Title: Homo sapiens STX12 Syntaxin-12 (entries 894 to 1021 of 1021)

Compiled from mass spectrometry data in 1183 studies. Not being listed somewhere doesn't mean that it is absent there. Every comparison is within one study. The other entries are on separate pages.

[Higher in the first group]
• differentiation for 10 days vs undifferentiated, wild type [human SH-SY5Y neuroblastoma cells]: 1.8-fold (n=3)
• 2 days after wounding vs 1 day after wounding [full-thickness skin biopsies from leg wounds of healthy older adults]: 1.3-fold (n=14)
• MZ1-resistant vs parental [human SUM159 breast cancer cells]: 2.9-fold (n=4)
• day 60 vs day 40 [intact dorsal forebrain-enriched telencephalic organoids grown from human H9 embryonic stem cells]: 1.3-fold (n=3)
• TNF plus cycloheximide (24 h) vs before treatment [culture supernatant of human THP-1 cells]: quantified only in 24 h (n=4)
• PMA-differentiated M0 macrophages vs undifferentiated THP-1 monocytes [PMA-differentiated human THP-1 macrophages vs human THP-1 cells]: 4-fold (n=3)
• 2% DMSO vs N2B27 medium without DMSO [human naive pluripotent stem cells differentiated in 2D culture toward trophectoderm]: 1.9-fold
• DON plus prostratin vs untreated [human U1 promonocytic cells latently infected with HIV-1]: 1.3-fold (n=3)
• aging vs control [human WI-38 fibroblast cells]: 2.2-fold

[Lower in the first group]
• RTCB knockout vs non-targeting control, both pre-treated with interferon alpha [human A549 lung adenocarcinoma cells pre-treated with interferon alpha]: 1.6-fold (n=4)
• Y-39983 ROCK inhibitor (1 µM, 48 h) vs vehicle control [human ARPE-19 retinal pigment epithelial cells]: 1.5-fold (n=3)
• colon tumour vs non-tumour mucosa [extracellular vesicles isolated from the interstitium of human colon tissue]: 2.4-fold (n=10)
• invasive carcinoma vs FOXJ1-negative epithelium [laser-microdissected epithelial cells from human fallopian tube lesions and high-grade serous carcinoma]: 1.9-fold (n=6)
• TSPAN2 overexpression vs CD63 overexpression [extracellular vesicles from human HEK-293T cells]: 3.1-fold (n=3)
• MARCHF6 knockout vs non-targeting control [human HEK293T cells]: 1.5-fold (n=3)
• HNF4A DNA-binding domain deletion vs wild type, at day 9 [hepatic progenitor cells (day 9 of differentiation) derived from human embryonic stem cells]: 2.2-fold (n=4)
• HNF4A DNA-binding domain deletion vs wild type, at day 16 [immature hepatocytes (day 16 of differentiation) derived from human embryonic stem cells]: 3.1-fold (n=4)
• iPSC 201B7 vs parental dermal fibroblasts [human induced pluripotent stem cells 201B7 vs human dermal fibroblasts HDF1388 in culture]: 8.1-fold (n=3)
• TNFα and IL-1β stimulation (14 days) vs unstimulated [small extracellular vesicles from the supernatant of human iPSC-derived astrocytes]: 1.6-fold (n=5)
• differentiation day 2 (48 h) vs proliferating myoblasts (day -1) [immortalized human KM155C25 skeletal muscle satellite cells]: 1.4-fold (n=3)
• differentiation day 3 (72 h) vs proliferating myoblasts (day -1) [immortalized human KM155C25 skeletal muscle satellite cells]: 1.5-fold (n=3)
• differentiation day 4 (96 h) vs proliferating myoblasts (day -1) [immortalized human KM155C25 skeletal muscle satellite cells]: 1.5-fold (n=3)
• lung tumor vs normal tumor-adjacent tissue [lung tissue of non-small cell lung cancer patients]: 1.6-fold (n=25)
• signet ring carcinoma cells vs non-cancerous epithelial cells [laser-microdissected cells from formalin-fixed prostate tissue of a patient with signet ring cell carcinoma]: 1.9-fold (n=3)
• 48 h after enzymatic dissociation vs undissociated monolayer [human induced pluripotent stem cell-derived retinal pigment epithelium monolayers]: 1.4-fold (n=3)
• KSFM vs MEM culture medium in RWPE-1 cells [human RWPE-1 benign prostate epithelial cells]: 1.5-fold (n=3)
• periprosthetic joint infection vs non-infectious arthroplasty failure [sonicate fluid from arthroplasty components removed at revision surgery from people]: 2.2-fold (n=24)

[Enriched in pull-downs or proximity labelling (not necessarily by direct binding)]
• mycBirA*-Rab11a vs mycBirA* alone [streptavidin pull-downs from human A2780 ovarian cancer cells expressing mycBirA*]: quantified only in Rab11a (n=4)
• mycBirA*-Rab25 vs mycBirA* alone [streptavidin pull-downs from human A2780 ovarian cancer cells expressing mycBirA*]: quantified only in Rab25 (n=4)
• CLN3-HA pull-down in complete medium vs control pull-down [anti-HA immunoprecipitates from human ARPE19 cells with doxycycline-inducible CLN3-HA]: quantified only in CLN3 basal (n=3)
• CLN3-HA pull-down under starvation vs control pull-down [anti-HA immunoprecipitates from human ARPE19 cells with doxycycline-inducible CLN3-HA]: quantified only in CLN3 starved (n=3)
• 6psHA pull-down vs biotin alone [pull-downs with NeutrAvidin beads from lysates of human bone marrow stromal cells]: quantified only in 6psHA (n=5)
• APEX-KCNK3 pull-down vs YFP or empty-vector control [streptavidin pull-downs of biotinylated proteins from human cells expressing APEX constructs]: quantified only in APEX-KCNK3 (n=3)
• mEGFP-STXBP5 VAMP-like domain pull-down vs mEGFP alone [GFP-nanobody pull-downs from human endothelial cells expressing mEGFP-tagged proteins]: 430-fold (n=3)
• mEGFP-STXBP5 wild-type pull-down vs mEGFP alone [GFP-nanobody pull-downs from human endothelial cells expressing mEGFP-tagged proteins]: 21-fold (n=3)
• CD47 pull-down vs control vector [anti-HA pull-downs from human glioblastoma cells]: 8.3-fold (n=3)
• FLAG-ACAD11 pull-down vs empty vector control pull-down [anti-FLAG pull-downs from human HEK293 cells]: 2.6-fold (n=5)
• Kir2.1 wild-type BioID vs transmembrane control BioID [BirA*-FLAG bait BioID streptavidin pull-downs from human Flp-In T-REx 293 cells]: 3.4-fold (n=3)
• Kir2.1 Δ314-315 mutant BioID vs transmembrane control BioID [BirA*-FLAG bait BioID streptavidin pull-downs from human Flp-In T-REx 293 cells]: 5.3-fold (n=3)
• DOR-APEX2 pull-down vs cytoplasmic GFP-APEX2 pull-down, both with non-targeting siRNA [streptavidin pull-downs of APEX2-biotinylated proteins from human HEK293 Flp-In cells]: 6.4-fold (n=3)
• EGFP-MAST1 truncation mast27 pull-down vs EGFP alone [GFP-Trap pull-downs from human HEK293 cells overexpressing EGFP-tagged constructs]: 42-fold (n=3)
• EGFP-MAST1 truncation mast116 pull-down vs EGFP alone [GFP-Trap pull-downs from human HEK293 cells overexpressing EGFP-tagged constructs]: 40-fold (n=3)
• EGFP-MAST1 truncation mast168 pull-down vs EGFP alone [GFP-Trap pull-downs from human HEK293 cells overexpressing EGFP-tagged constructs]: 42-fold (n=3)
• hydroxylamine-treated (S-palmitoylated protein enrichment) vs no hydroxylamine control [acyl-biotin exchange streptavidin pull-downs from human HEK293 cells]: 18-fold (n=4)
• TurboID-TMEM192 vs cytosolic TurboID-NES, both after starvation and replenishment [streptavidin pull-downs of biotinylated proteins from human Flp-In T-REx 293 cells expressing TurboID fusions]: quantified only in TMEM192 replenished (n=3)
• anti-TOMM20 antibody vs control IgG [antibody-guided proximity-labeling pull-downs from human HEK293T cells]: 10-fold (n=3)
• TMEM192-3xHA vs TMEM192-2xFLAG IP, in TECPR2 mutant cells [lysosome immunoprecipitations from human 293T cells expressing tagged TMEM192]: 6.2-fold (n=4)
• ZDHHC15(Y184G) vs wild-type ZDHHC15, both labelled with 20-cPr probe [probe-labelled, click-enriched proteins from human HEK293T cells overexpressing ZDHHC15]: quantified only in Y184G mutant (n=4)
• YnPal probe vs palmitic acid control [NeutrAvidin pull-downs of clicked lipid-probe-labelled proteins from human HEK293T cells]: 11-fold (n=2)
• with hydroxylamine vs without hydroxylamine [acyl-biotin exchange pull-downs from human HEK293T cells]: quantified only in with hydroxylamine (n=2)
• alk-16 labelling vs DMSO, both hydroxylamine eluted [click chemistry streptavidin pull-downs (hydroxylamine eluted) from human HEK293T cells]: quantified only in alk-16 (n=3)
• endosome APEX2 (2xFYVE) vs cytosolic APEX2 (NES) [streptavidin pull-downs of APEX2-biotinylated proteins from human HEK293T cells]: 4.3-fold (n=3)
• lysosomal APEX2 (LAMP1) vs cytosolic APEX2 (NES) [streptavidin pull-downs of APEX2-biotinylated proteins from human HEK293T cells]: 5.3-fold (n=3)
• late endosome/lysosome APEX2 (LAMTOR1) vs cytosolic APEX2 (NES) [streptavidin pull-downs of APEX2-biotinylated proteins from human HEK293T cells]: 7.3-fold (n=3)
• PLD3-FLAG pull-down vs untagged PLD3 control [anti-FLAG pull-downs from human HEK293T cells co-expressing PLD3 and FICD]: quantified only in PLD3-FLAG bait (n=3)
• 3xFLAG-SidL-H571A pull-down vs 3xFLAG-GFP pull-down [anti-FLAG pull-downs from human HEK293T cells transfected with 3xFLAG-tagged constructs]: quantified only in SidL-H571A bait (n=3)
• mEGFP-SEC22B pull-down vs mEGFP alone pull-down [GFP-Trap pull-downs from lentivirally transduced human HUVECs]: 24-fold (n=3)
• hydroxylamine-treated vs no-hydroxylamine control, oleic acid-treated cells [acyl-biotin exchange pull-downs from human umbilical vein endothelial cells (HUVEC)]: quantified only in OA +HA (n=2)
• galectin-9 IP vs isotype IgG IP [anti-galectin-9 immunoprecipitates from human monocyte-derived dendritic cells vs anti-IgG isotype control immunoprecipitates from human monocyte-derived dendritic cells]: 20-fold (n=3)
• APEX2-LC3B pull-down vs APEX2 alone [streptavidin pull-downs from VPS37A knockout human U-2 OS cells expressing FLAG-APEX2, starved for 90 min]: quantified only in APEX2-LC3B (n=3)
• endocytosed biotinylated capture vs control capture, hypoxia [streptavidin pull-downs from human U87MG glioma cells]: quantified only in Endocytosed hypoxia (n=3)
• Rab27a-APEX2 pull-down vs NES-APEX2 pull-down [streptavidin pull-downs of biotinylated proteins from human umbilical vein endothelial cells (HUVEC)]: 2.3-fold (n=3)

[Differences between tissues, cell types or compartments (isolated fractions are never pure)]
• embryonal carcinoma cells vs foreskin fibroblasts [Homo sapiens]: 8.9-fold lower (n=3)
• late vs early endosomes, infected without amphotericin B [Homo sapiens A549 cells]: 1.6-fold higher (n=3)
• primary adipocytes vs stromal vascular fraction [Homo sapiens]: 1.7-fold higher (n=7)
• blood outgrowth endothelial cells vs umbilical vein endothelial cells, both untreated [Homo sapiens]: 1.7-fold higher (n=3)
• density fraction 7 (mitochondria-enriched EVs) vs fraction 4 (endo-lysosomal-enriched EVs) [extracellular vesicles isolated by density gradient from postmortem brain tissue of individuals with Alzheimer's disease]: 1.7-fold lower (n=8)
• density fraction 8 vs fraction 1 [extracellular vesicles isolated by density gradient from postmortem brain tissue of individuals with Alzheimer's disease]: 2.2-fold lower (n=5)
• immune-enriched vs tumor-enriched cellular neighborhood [archival FFPE triple-negative breast cancer tissue, laser-microdissected cellular neighborhoods]: 2.4-fold higher (n=4)
• cancer-associated fibroblasts vs cancer cell lines [Homo sapiens]: 4.2-fold higher (n=3)
• membrane/organelle fraction vs cytosol, resting cells [Homo sapiens CD4+ T cells]: 2-fold higher (n=3)
• isolated cerebral vessels vs bulk cortical tissue [cortical brain tissue of healthy adult humans]: 3.1-fold higher (n=4)
• embryonic stem cells vs foreskin fibroblasts [Homo sapiens]: quantified only in Fibroblasts (n=3)
• fibroblasts vs embryonic stem cells [Homo sapiens]: 2.5-fold higher (n=3)
• fibroblasts vs iPSCs [Homo sapiens]: 4.5-fold higher (n=3)
• foreskin fibroblasts vs H9 embryonic stem cells [Homo sapiens]: 3.4-fold higher (n=3)
• foreskin fibroblasts vs HS980 embryonic stem cells [Homo sapiens]: 3.8-fold higher (n=3)
• nuclear vs cytoplasmic fraction, mock-infected [Homo sapiens foreskin fibroblasts]: 1.5-fold lower (n=3)
• immortalized HCMEC/D3 cells vs primary HBMVEC [Homo sapiens]: 1.8-fold lower (n=3)
• nuclear fraction vs cytoplasmic fraction [Homo sapiens HEK293F cells]: 2.1-fold lower (n=4)
• microsomes vs cell lysate [human HEK293T cells expressing cleavable epitope-tagged REEP5]: 3.5-fold higher (n=3)
• microsomes vs cell lysate [human HEK293T cells expressing cleavable epitope-tagged SEC61b]: 3.9-fold higher (n=3)
• hepatic stellate cells vs hepatocytes [Homo sapiens]: 6.3-fold higher (n=3)
• HT-29 cells vs iPSCs [Homo sapiens]: 1.8-fold higher (n=3)
• HUVECs vs iPSCs [Homo sapiens]: 11-fold higher (n=3)
• hiPS cells vs HEK293 cells, both carrying inducible KRAB-dCas9 [Homo sapiens]: 3.5-fold lower (n=3)
• 100,000 g pellet vs 10,000 g pellet [extracellular vesicles from conditioned medium of human Jurkat cells]: 2.8-fold higher (n=3)
• KURAMOCHI vs OVSAHO cells [Homo sapiens]: 3-fold higher (n=6)
• KURAMOCHI vs NIHOVCAR3 cells [Homo sapiens]: 6-fold higher (n=6)
• liver sinusoidal endothelial cells vs hepatocytes [Homo sapiens]: 2.3-fold higher (n=3)
• blood vessels vs alveoli [laser-microdissected formalin-fixed paraffin-embedded lung sections from people with idiopathic pulmonary fibrosis]: 2-fold lower (n=3)
• MoVes vs small EVs [extracellular vesicles from human MDA-MB-231 breast cancer cells]: 3.1-fold lower (n=3)
• hSYN1::dTomato+ neurons vs SOX2::EGFP+ progenitors at day 40 [Homo sapiens]: 1.7-fold higher (n=3)
• hSYN1::dTomato+ neurons vs SOX2::EGFP+ progenitors at day 60 [Homo sapiens]: 1.8-fold higher (n=3)
• hSYN1::dTomato+ neurons vs SOX2::EGFP+ progenitors at day 90 [Homo sapiens]: 1.6-fold higher (n=3)
• hSYN1::dTomato+ neurons vs SOX2::EGFP+ progenitors at day 120 [Homo sapiens]: 1.5-fold higher (n=3)
• islets vs exocrine tissue, non-pregnant [Homo sapiens]: 1.9-fold higher (n=6)
• PC3 vs 22RV1 cells, both vehicle controls in full medium [Homo sapiens]: 2.1-fold lower (n=2)
• RKO cells vs iPSCs [Homo sapiens]: 2.1-fold higher (n=3)
• SCC-25 cells vs HSC-6 cells [Homo sapiens]: 1.6-fold higher (n=3)
• whole adipose tissue vs stromal vascular fraction [Homo sapiens]: 1.9-fold higher (n=7)

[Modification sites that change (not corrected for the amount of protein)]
• K53 ubiquitination (GlyGly-Lys) (Q86Y82): SARS-CoV-2 infection (24 h) vs mock [human A549-ACE2 cells]: 2.9-fold higher (n=4)
• S139 phosphorylation (Q86Y82): 30 min anti-IgM stimulation vs unstimulated, both with DMSO solvent [human BL-2 Burkitt lymphoma cells]: 2.3-fold higher (n=2)
• S139 phosphorylation (Q86Y82): Salmonella infection (30 min) vs uninfected [human HCT116 cells]: 2.6-fold higher (n=3)
• S139 phosphorylation (Q86Y82): Salmonella infection (2 h) vs uninfected [human HCT116 cells]: 2.5-fold higher (n=3)
• S139 phosphorylation (Q86Y82): 14H SGK inhibitor vs DMSO, both with IGF1 [human HEK293 cells]: 6.6-fold lower (n=3)
• S139 phosphorylation (Q86Y82): USP7 inhibitor (2 h) vs untreated [human retinal pigment epithelial cells]: 2.4-fold lower (n=3)
• S139 phosphorylation (Q86Y82): USP7 inhibitor (4 h) vs untreated [human retinal pigment epithelial cells]: 2.3-fold lower (n=2)
• S139 phosphorylation (Q86Y82): 8 days vs 0 min of differentiation [human pluripotent stem cells differentiating into cerebral organoids]: 1.7-fold higher (n=4)
• S139 phosphorylation (Q86Y82): additional 10% serum (10 min) vs untreated [human SU-DHL-4 cells]: 2.8-fold higher (n=4)
• S139 phosphorylation (Q86Y82): hypoxia and glucose deprivation vs normoxia and glucose-replete [human T24 bladder cancer cells]: 2.6-fold higher (n=3)
• S142 phosphorylation (Q86Y82): 30 min anti-IgM stimulation vs unstimulated, both with DMSO solvent [human BL-2 Burkitt lymphoma cells]: 1.4-fold higher (n=2)
• S142 phosphorylation (Q86Y82): MRTX1257 (24 h) vs DMSO [human NCI-H358 lung cancer cells]: 1.5-fold lower (n=4)
• S142 phosphorylation (Q86Y82): Salmonella infection (30 min) vs uninfected [human HCT116 cells]: 2.4-fold higher (n=3)
• S142 phosphorylation (Q86Y82): Salmonella infection (2 h) vs uninfected [human HCT116 cells]: 1.8-fold higher (n=3)
• S142 phosphorylation (Q86Y82): 14H SGK inhibitor vs DMSO, both with IGF1 [human HEK293 cells]: 4.7-fold lower (n=3)
• S142 phosphorylation (Q86Y82): PIM3 overexpression vs control [human liver cancer cells]: 1.8-fold higher (n=3)
• S142 phosphorylation (Q86Y82): copanlisib (24 h) vs vehicle control (24 h) [human pancreatic ductal adenocarcinoma cells]: 3.8-fold lower (n=3)
• S142 phosphorylation (Q86Y82): copanlisib plus subasumstat (24 h) vs vehicle control (24 h) [human pancreatic ductal adenocarcinoma cells]: 4.8-fold lower (n=3)
• S142 phosphorylation (Q86Y82): USP7 inhibitor (2 h) vs untreated [human retinal pigment epithelial cells]: 1.9-fold lower (n=3)
• S142 phosphorylation (Q86Y82): USP7 inhibitor (4 h) vs untreated [human retinal pigment epithelial cells]: 2.7-fold lower (n=2)
• S142 phosphorylation (Q86Y82): DYRK1A(WT)-SFB overexpression vs parental [human RPE-1 retinal pigment epithelial cells]: 2.6-fold higher (n=4)
• S142 phosphorylation (Q86Y82): kinase-dead DYRK1A(K188R)-SFB vs wild-type DYRK1A-SFB overexpression [human RPE-1 retinal pigment epithelial cells]: 2.8-fold lower (n=4)
• S142 phosphorylation (Q86Y82): 8 days vs 0 min of differentiation [human pluripotent stem cells differentiating into cerebral organoids]: 1.8-fold higher (n=4)
• S142 phosphorylation (Q86Y82): hypoxia and glucose deprivation vs normoxia and glucose-replete [human T24 bladder cancer cells]: 3-fold higher (n=3)
• S2 phosphorylation (Q86Y82): 10% serum (10 min) vs untreated [human cardiac myocytes (HCM) in culture]: 1.5-fold higher (n=4)
• Y3 tyrosine phosphorylation (Q86Y82): CSK inhibitor (120 min) vs DMSO [human DOHH2 B-cell lymphoma cells]: 3-fold lower (n=3)
• Y3 tyrosine phosphorylation (Q86Y82): 3-IB-PP1 (15 min) vs DMSO [human TMD8 B-cell lymphoma cells expressing analog-sensitive CSK-T266G]: 2.4-fold higher (n=2)